# ABCC4 (Cystic fibrosis transmembrane conductance regulator), Sus scrofa [A0A287BBR6]

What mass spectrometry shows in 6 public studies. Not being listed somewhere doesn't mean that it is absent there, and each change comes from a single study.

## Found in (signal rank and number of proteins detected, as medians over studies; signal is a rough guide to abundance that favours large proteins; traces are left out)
jejunum  rank 880 of 3500 (1 study)
kidney  rank 1200 of 3300 (1 study)
cecum  rank 1800 of 3500 (1 study)
endometrium  rank 2200 of 5100 (1 study)
ileum  rank 2000 of 3300 (1 study)
anterior pituitary cells  rank 3400 of 6400 (1 study)
pancreatic ductal organoids  rank 3900 of 8300 (1 study)
lung  rank 3600 of 6100 (1 study)